Title: Coiled-coil domain-containing protein 30 (CCDC30), Homo sapiens [Q5VVM6]

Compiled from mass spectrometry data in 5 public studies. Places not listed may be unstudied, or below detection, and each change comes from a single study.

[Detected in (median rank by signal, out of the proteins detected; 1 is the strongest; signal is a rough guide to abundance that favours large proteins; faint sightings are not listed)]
  HBEC3-KT cells	no. 1500 of 4600 (1 study)
  CD8+ T cells	no. 1300 of 2600 (1 study)
  CD4+ T cells	no. 1600 of 2700 (1 study)
  Kasumi-1 cells	no. 1800 of 3000 (1 study)
  HUVEC-CS cells	no. 2800 of 5900 (1 study)
  astrocytes	no. 3100 of 5600 (1 study)
  astrocytes (Homo sapiens with Severe acute respiratory syndrome coronavirus 2)	no. 3500 of 5600 (1 study)
  astrocytes (Homo sapiens with Human immunodeficiency virus 1 with Severe acute respiratory syndrome coronavirus 2)	no. 3800 of 5600 (1 study)

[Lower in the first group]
  SARS-CoV-2 infection vs mock [primary human brain astrocytes cultured from healthy cortical tissue]: 1.4-fold (n=3)
  HIV-1 and SARS-CoV-2 co-infection vs mock [primary human brain astrocytes cultured from healthy cortical tissue]: 1.7-fold (n=3)